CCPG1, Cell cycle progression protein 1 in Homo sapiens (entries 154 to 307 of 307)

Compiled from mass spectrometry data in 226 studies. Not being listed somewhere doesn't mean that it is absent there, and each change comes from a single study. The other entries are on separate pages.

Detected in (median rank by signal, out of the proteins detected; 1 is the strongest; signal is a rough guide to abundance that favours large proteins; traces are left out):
SH-SY5Y cells: rank 5700 of 9400 (1 study)
iPSC-derived retinal pigment epithelium: rank 5100 of 7600 (1 study)
SK-MEL-2 cells: rank 5300 of 8000 (1 study)
IMR-90 cells: rank 5200 of 7500 (1 study)
MEL202 R625G-DEG cells: rank 5300 of 7900 (1 study)
HUVEC: rank 5500 of 8500 (3 studies, 3400 to 5700)
Flp-In T-REx 293 cells: rank 5600 of 8300 (1 study)
U2OS cells: rank 5700 of 8700 (1 study)
T-REx-293 cells: rank 6200 of 8900 (1 study)
colorectal tumor: rank 6500 of 10000 (1 study)

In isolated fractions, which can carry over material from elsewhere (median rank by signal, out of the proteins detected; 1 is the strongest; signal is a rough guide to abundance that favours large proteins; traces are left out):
K562 cells, lysosomal insoluble fraction: rank 280 of 3600 (1 study)
HEK293T cells, REEP5-positive ER membrane vesicles: rank 520 of 3700 (1 study)
adipocytes, mitochondria: rank 410 of 2000 (1 study)
HEK293T cells, SEC61b-positive ER membrane vesicles: rank 380 of 1700 (1 study)
Huh7 cells, cytoplasm: rank 880 of 5700 (1 study)
A549 cells, late endosomes (Homo sapiens with Influenza A virus): rank 1000 of 7200 (1 study)
HEK293T cells, lysosomes: rank 760 of 2700 (1 study)
A549 cells, early endosomes (Homo sapiens with Influenza A virus): rank 1700 of 7400 (1 study)

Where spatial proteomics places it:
endoplasmic reticulum (UniProt gives cytoplasmic granule membrane): Flp-In 293 cells, MRC-5 cells, fibroblasts, U2OS cells, liver, A549 cells

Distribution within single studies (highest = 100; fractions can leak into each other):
central nervous system cancer cell lines 100, thyroid cancer cells 81, kidney cancer cell lines 68, pleura cancer cell lines 63, down to haematopoietic and lymphoid cancer cell lines 25
BT-549 cells 100, HCC1569 cells 47, HCC1937 cells 43, HCC1187 cells 39, down to MCF7 cells 28
HCC38 cells 100, MDA-MB-157 cells 92, T47D cells 89, CAL-51 cells 77, down to SUM149PT cells 47
SUM185PE cells 100, MDA-MB-231 cells 94, MDA-MB-468 cells 74, BT-549 cells 72, down to HCC1599 cells 43
foreskin fibroblasts 100, embryoid bodies 32, induced pluripotent stem cells 31
U-937 cells 100, MV4-11 cells 64, SIG-M5 cells 59, OCI-AML3 cells 40, down to OCI-AML5 cells 10
TMD5 cells 100, NALM-16 cells 66, SUP-B15 cells 52, MHH-CALL-2 cells 44, down to RPMI-8402 cells 11
COR-L24 cells 100, SU.86.86 cells 72, TT cells 66, KYSE-270 cells 30
PLC/PRF/5 cells 100, SNU-387 cells 44, HuH-1 cells 23, Huh7 cells 16, down to PH5CH hepatocytes 4
PANC-1 cells 100, HPAC cells 26, SW1990 cells 22, AsPC-1 cells 14, down to MIA PaCa-2 cells 1
fractions of HEK293T cells: REEP5-positive ER membrane vesicles 100, microsomes 14, whole 6
fractions of HEK293T cells: SEC61b-positive ER membrane vesicles 100, microsomes 25, whole 9
fractions of MDA-MB-231 cells: motile vesicles 100, blebbisomes 54, large extracellular vesicles 42, small extracellular vesicles 6

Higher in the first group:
CR-1-31-B (10 nM, 36 h) vs DMSO [human A375 melanoma cells]: 1.6x (n=4)
LPS (24 h) vs untreated [differentiated polarized monolayers of human ARPE-19 cells]: 1.7x (n=3)
osteogenic induction for 14 days vs growth medium (day 0), mock control cells [human ASC/TERT1 adipose-derived mesenchymal stem cells carrying an empty vector]: 2.8x (n=3)
RS-35d (20 µM, 24 h) vs DMSO vehicle [human BxPC-3 pancreatic ductal adenocarcinoma cells]: quantified only in RS-35d (n=3)
1% O2 vs 20% O2 for 7 days [primary human coronary artery endothelial cells cultured for 7 days]: 4x (n=5)
Torin plus ATR inhibitor vs Torin alone [cultured human cells (FamC set)]: 2.8x (n=4)
Torin plus ATR inhibitor vs Torin alone [cultured human cells (FamB set)]: 3.6x (n=4)
STM METTL3 inhibitor vs DMSO [cultured human cells]: 1.5x (n=4)
Sendai virus (8 h) vs uninfected [human fibroblast cells]: 1.3x (n=2)
chloroquine vs untreated [human Hap1 cells]: 4.7x (n=2)
chloroquine vs untreated, both DDI2 knockout [human Hap1 cells]: 2.3x (n=2)
CB039 (24 h) vs DMSO [human HCT-116 colon cancer cells]: 2.1x (n=4)
CB093 (24 h) vs DMSO [human HCT-116 colon cancer cells]: 1.7x (n=4)
AOX expression in COX6B1 knockout vs COX6B1 knockout [human HEK293 cells]: 1.6x (n=3)
chronic heat stress 39 °C for 4 days vs 37 °C, wild type [human HEK293T cells]: 2.4x (n=3)
chronic heat stress 39 °C for 4 days vs 37 °C, Hsp90α knockout [human HEK293T cells]: 3x (n=3)
NDUFB10 knockout vs wild type [human HEK293T cells]: 1.6x (n=3)
LYSET knockout vs wild type [lysosomes purified from human HEK293T cells]: 4.3x (n=3)
HCMV infection (48 h) vs mock, in wild-type cells [human HFF-1 foreskin fibroblasts]: 2x (n=4)
HCMV infection (72 h) vs mock, in wild-type cells [human HFF-1 foreskin fibroblasts]: 2.3x (n=4)
MG132 (from 2 h after infection) vs no MG132, in vaccinia virus infection at 12 h [human HFFF-TERT fibroblasts]: 2.2x (n=3)
Torin2 (24 h) vs DMSO [human HMC3 microglial cells]: 2.5x (n=3)
RSL3 vs vehicle (DMSO) [human HT-1080 fibrosarcoma cells]: 1.5x (n=3)
25 µM mitragynine (24 h) vs DMSO vehicle [human HT-29 colorectal adenocarcinoma cells]: 2x (n=5)
50 µM mitragynine (24 h) vs DMSO vehicle [human HT-29 colorectal adenocarcinoma cells]: 6.8x (n=5)
10 mM FAC vs untreated [human Huh7 hepatoma cells]: 2.3x (n=4)
10 mM FAC with copper vs untreated [human Huh7 hepatoma cells]: 2.4x (n=4)
replicative senescent vs proliferative [NP-40-insoluble fraction of human IMR90 lung fibroblasts]: 1.5x (n=4)
serum starvation (0.01% FBS, 1 day) vs complete medium [proliferative early-passage human IMR90 lung fibroblasts]: 2.6x (n=3)
Ngn2-induced neurons (18 days) vs hiPSCs [human hiPSC-derived Ngn2-induced neurons vs human hiPSCs]: 4x (n=2)
day 17 of differentiation vs day 0 [human induced pluripotent stem cells differentiated into keratinocytes in culture]: quantified only in Day 17 (n=5)
day 13 of differentiation vs day 0 iPSCs [human Ff-I01 iPSCs differentiated into hepatocyte-like cells in 2D culture]: 5.6x (n=3)
day 21 of differentiation vs day 0 iPSCs [human Ff-I01 iPSCs differentiated into hepatocyte-like cells in 2D culture]: 6.1x (n=3)
pitavastatin (24 h) vs DMSO, in BRAF-inhibitor resistant cells [human K029A melanoma cells]: 1.4x (n=3)
pitavastatin (24 h) vs DMSO, in LacZ-expressing cells [chronically BRAF-inhibitor adapted human K029A melanoma cells]: 1.3x (n=3)
CDS2 knockout vs control sgRNA [human K562 leukemia cells]: 7.9x (n=4)
MYLIP knockdown vs non-targeting control [lysosomes isolated by Lyso-IP from human K562 CRISPRi cells (total lysosomal extract)]: 1.8x (n=3)
ATP6V1E1 knockdown vs non-targeting control [lysosomes isolated by Lyso-IP from human K562 CRISPRi cells (total lysosomal extract)]: 5.7x (n=3)
50 µM forskolin (24 h) vs ethanol solvent control [human KGN granulosa tumor cells]: 1.9x (n=3)
MALAT1 knockdown vs negative control [human LM3 hepatocellular carcinoma cells]: 1.5x (n=3)
lung tumor vs normal tumor-adjacent tissue [lung tissue of non-small cell lung cancer patients]: 2.3x (n=25)
palbociclib (7 days) vs DMSO, in serum-containing medium [human MDA-MB-231 breast cancer cells]: 2.5x (n=2)
palbociclib (7 days) vs DMSO, serum-free medium for the last 24 h [human MDA-MB-231 breast cancer cells]: 2x (n=3)
doxycycline-induced CTTN knockdown vs uninduced [Mel-167 circulating melanoma tumor cell line with doxycycline-inducible CTTN shRNA]: 1.8x (n=3)
JPH203 plus MK-2206 vs JPH203 alone [human MIA PaCa-2 pancreatic cancer cells]: 1.7x (n=3)
M1 polarization (LPS + IFN-gamma) vs M2 polarization (IL-4 + IL-13) [in vitro polarized macrophages derived from blood monocytes of healthy donors]: 5.6x (n=3)
IFN-γ (48 h) vs no IFN-γ, both with negative control siRNA [human NCI-H1944 lung adenocarcinoma cells]: 1.3x (n=3)
IFN-γ (48 h) vs no IFN-γ, both with PTP4A1 siRNA [human NCI-H1944 lung adenocarcinoma cells]: 1.4x (n=3)
DOT1L inhibitor plus EZH2 inhibitor vs DMSO [human OCI-Ly18 diffuse large B cell lymphoma cells]: 13x (n=4)
doxycycline-induced CDS2 knockout vs DMSO vehicle [human OMM2.5 uveal melanoma cells expressing Cas9 with a doxycycline-inducible CDS2 sgRNA]: 2x (n=3)
RMC-7977 (168 h) vs DMSO [human PANC-1 pancreatic cancer cells]: 1.6x (n=3)
500 nM brequinar (24 h) vs DMSO [human PaTu-8902 pancreatic cancer cells]: 1.5x (n=3)
5 uM brequinar (24 h) vs DMSO [human PaTu-8902 pancreatic cancer cells]: 1.6x (n=3)
500 nM brequinar (7 days) vs DMSO [human PaTu-8902 pancreatic cancer cells]: 1.8x (n=3)
β-boswellic acid (50 µM, 48 h) vs untreated [human PC-3 prostate cancer cells]: 1.7x (n=3)
signet ring carcinoma cells vs non-cancerous epithelial cells [laser-microdissected cells from formalin-fixed prostate tissue of a patient with signet ring cell carcinoma]: 2.5x (n=3)
day 18 vs day 0 of neuronal induction, 2D culture [human ReNcell neural stem cells differentiated into neurons]: 1.8x (n=2)
day 8 vs day 0 of neuronal induction, 3D culture [human ReNcell neural stem cells differentiated into neurons]: 1.9x (n=2)
day 18 vs day 0 of neuronal induction, 3D culture [human ReNcell neural stem cells differentiated into neurons]: 1.9x (n=2)
CTCF degradation by IAA (48 h) vs untreated [human SEM B-cell acute lymphoblastic leukemia cells carrying an auxin-inducible degron on CTCF]: 1.3x (n=3)
10 µM TBBPA vs DMSO (8 days) [in vitro differentiated human SGBS adipocytes]: 4.8x (n=4)
10 µM TCBPA vs DMSO (8 days) [in vitro differentiated human SGBS adipocytes]: 3.5x (n=4)
CDS2 knockout vs control sgRNA [human SK-MEL-2 melanoma cells]: 2.9x (n=4)
2-bromopalmitate vs DMSO vehicle [PMA-differentiated human THP-1 macrophages stimulated with LPS and IFNγ for 3 h]: 1.5x (n=3)
chloroquine vs untreated [small extracellular vesicles from human triple-negative breast cancer cells]: 1.8x (n=3)
DON plus prostratin vs untreated [human U937 promonocytic cells]: 1.6x (n=3)
1 mM glyoxal (48 h) vs untreated [primary human umbilical vein endothelial cells (HUVEC)]: 1.6x (n=4)
100 mM ethanol for 48 h vs untreated [human VL-17A cells (HepG2 derivative overexpressing alcohol dehydrogenase and CYP2E1)]: 2.3x (n=5)

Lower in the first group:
A. baumannii outer membrane vesicles (100 μg/ml, 3 h) vs PBS [human A549 lung epithelial cells]: 1.8x (n=5)
influenza A virus infection (18 h) vs mock [human A549 cells]: 1.6x (n=3)
SARS-CoV-2 infection (24 h) vs uninfected [human A549-ACE2 cells]: 1.4x (n=2)
SARS-CoV-2 infection (24 h) vs mock [human Calu-3 cells]: 1.6x (n=3)
STBD1 siRNA knockdown vs control siRNA [human clear cell renal cell carcinoma (ccRCC) cell line cells]: 1.7x (n=3)
BI03058451 (1 µM, 24 h) vs DMSO [human HEK293 cells]: 2.3x (n=3)
cycloheximide (100 µg/ml, 24 h) vs DMSO [human HEK293 cells]: 2.4x (n=3)
CC-885 (1 µM, 24 h) vs DMSO [human HEK293 cells]: 2x (n=3)
hypoxia (1% O2, 1 week) vs normoxia (21% O2) [human HEK293 wild-type cells]: 1.7x (n=3)
doxycycline-induced SPG7 E409Q vs uninduced (DMSO) [human HEK cells with inducible His-tagged SPG7]: 1.5x (n=5)
vaccinia virus 18 h vs 18 h mock [human HFFF-TERT fibroblasts]: 1.6x (n=3)
CD44 siRNA knockdown vs control [human Hs578T breast cancer cells]: 1.8x (n=3)
day 8 vs day 0 of neuronal differentiation [H9 human embryonic stem cells differentiating into induced neurons by NGN2 induction]: 1.4x (n=2)
day 10 vs day 0 of neuronal differentiation [H9 human embryonic stem cells differentiating into induced neurons by NGN2 induction]: 1.4x (n=2)
day 12 vs day 0 of neuronal differentiation [H9 human embryonic stem cells differentiating into induced neurons by NGN2 induction]: 1.4x (n=2)
iPSC 201B7 vs parental dermal fibroblasts [human induced pluripotent stem cells 201B7 vs human dermal fibroblasts HDF1388 in culture]: 11x (n=3)
chronic BRAF-inhibitor resistant vs parental, both DMSO-treated [human K029A melanoma cells]: 1.6x (n=3)
differentiation day 2 (48 h) vs proliferating myoblasts (day -1) [immortalized human KM155C25 skeletal muscle satellite cells]: 1.3x (n=3)
large cell neuroendocrine carcinoma vs adenocarcinoma [early-stage non-small cell lung cancer tumours]: 1.3x (n=10)
CD44 siRNA knockdown vs control [human MDA-MB-231 breast cancer cells]: 1.3x (n=3)
ALKAL2 with lorlatinib vs ALKAL2 alone, 24 h [human NB1 neuroblastoma cells]: 1.4x (n=2)
48 h after enzymatic dissociation vs undissociated monolayer [human induced pluripotent stem cell-derived retinal pigment epithelium monolayers]: 1.4x (n=3)
enlarged cells vs contact-inhibited cells, both in palbociclib for 6 days [human RPE1 cells arrested in G1 with palbociclib]: 1.5x (n=3)
heat-inactivated MVA (12 h) vs mock-infected (12 h) [PMA-differentiated human THP-1 macrophages]: 1.3x (n=2)
PMA-differentiated M0 macrophages vs undifferentiated THP-1 monocytes [PMA-differentiated human THP-1 macrophages vs human THP-1 cells]: 1.7x (n=3)
2% DMSO vs N2B27 medium without DMSO [human naive pluripotent stem cells differentiated in 2D culture toward trophectoderm]: 2x
reconditioning with whole blood vs decellularized [tissue-engineered human veins]: 1.4x (n=15)

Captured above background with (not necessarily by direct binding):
N-terminally tagged ULK1 pull-down vs HA-miniTURBO-GFP [anti-HA affinity purifications from human cells stably expressing HA-tagged constructs]: 13x (n=3)
C-terminally tagged ULK1 pull-down vs HA-miniTURBO-GFP [anti-HA affinity purifications from human cells stably expressing HA-tagged constructs]: 26x (n=3)
N-terminally tagged ATG13 pull-down vs HA-miniTURBO-GFP [anti-HA affinity purifications from human cells stably expressing HA-tagged constructs]: 5.7x (n=3)
C-terminally tagged ATG13 pull-down vs HA-miniTURBO-GFP [anti-HA affinity purifications from human cells stably expressing HA-tagged constructs]: 5.9x (n=3); this study has 2 more such comparisons
GFP-FIP200 pull-down vs GFP alone, complete medium [GFP-Trap pull-downs from doxycycline-induced human Flp-In T-REx 293 cells]: 33x (n=3)
GFP-FIP200 pull-down vs GFP alone, EBSS starvation for 2 h [GFP-Trap pull-downs from doxycycline-induced human Flp-In T-REx 293 cells]: 32x (n=3)
HA-GABARAP-L2 WT pull-down vs HA-only control [anti-HA pull-downs from human HEK293T cells]: quantified only in GABARAP-L2 WT (n=3)
HA-GABARAP-L2 S87/88A pull-down vs HA-only control [anti-HA pull-downs from human HEK293T cells]: quantified only in S87/88A (n=3)
HA-GABARAP-L2 S87/88D pull-down vs HA-only control [anti-HA pull-downs from human HEK293T cells]: quantified only in S87/88D (n=3)
GPER1-APEX2 proximity labelling vs APEX2-NES control [streptavidin pull-downs of biotinylated proteins from human HEK293T cells transiently expressing APEX2 fusion proteins]: 2.8x (n=3)
GPER1-APEX2 with estradiol vs APEX2-NES control [streptavidin pull-downs of biotinylated proteins from human HEK293T cells transiently expressing APEX2 fusion proteins]: 4.3x (n=3)
EMC1-myc (Bpa variants) pull-down vs empty vector control [anti-myc pull-downs from human HEK293T cells]: quantified only in EMC1-myc Bpa (n=4)
E273T envelope pull-down vs control pull-down [anti-FLAG pull-downs from human Huh7 cells expressing FLAG-tagged dengue virus envelope protein]: quantified only in Huh7 E273T (n=3)
GFP-GABARAP pull-down vs GFP-3xFLAG alone [anti-GFP pull-downs from human MCF-7 cells expressing doxycycline-induced GFP-tagged proteins]: quantified only in GABARAP (n=4)
APEX2-LC3B pull-down vs APEX2 alone [streptavidin pull-downs from VPS37A knockout human U-2 OS cells expressing FLAG-APEX2, starved for 90 min]: quantified only in APEX2-LC3B (n=3)
APEX2-ULK1-K46I vs APEX2 alone, both tethered to mitochondria [APEX2 proximity-labelling streptavidin pull-downs from human U2OS Flp-In T-REx cells expressing mitochondria-anchored FRB-FIS1]: 8.6x (n=3)

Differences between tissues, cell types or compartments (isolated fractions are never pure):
late vs early endosomes, infected without amphotericin B [Homo sapiens A549 cells]: 1.9x higher (n=3)
blood outgrowth endothelial cells vs umbilical vein endothelial cells, both untreated [Homo sapiens]: 2.2x higher (n=3)
fibroblasts vs iPSCs [Homo sapiens]: 3.2x higher (n=3)
immortalized HCMEC/D3 cells vs primary HBMVEC [Homo sapiens]: 2.3x lower (n=3)
microsomes vs cell lysate [human HEK293T cells expressing cleavable epitope-tagged REEP5]: 2.4x higher (n=3)
microsomes vs cell lysate [human HEK293T cells expressing cleavable epitope-tagged SEC61b]: 2.4x higher (n=3)
MoVes vs small EVs [extracellular vesicles from human MDA-MB-231 breast cancer cells]: 15x higher (n=3)

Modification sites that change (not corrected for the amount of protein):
S186 phosphorylation (Q9ULG6): DYRK1A(WT)-SFB overexpression vs parental [human RPE-1 retinal pigment epithelial cells]: 1.8x higher (n=4)
S186 phosphorylation (Q9ULG6): kinase-dead DYRK1A(K188R)-SFB vs wild-type DYRK1A-SFB overexpression [human RPE-1 retinal pigment epithelial cells]: 1.7x lower (n=4)
S186 and/or S188 phosphorylation (Q9ULG6): CT45 siRNA vs control siRNA, untreated [human 59M ovarian cancer cells]: 1.8x higher (n=4)
S186 and/or S188 phosphorylation (Q9ULG6): CT45 siRNA vs control siRNA, carboplatin [human 59M ovarian cancer cells]: 1.6x higher (n=4)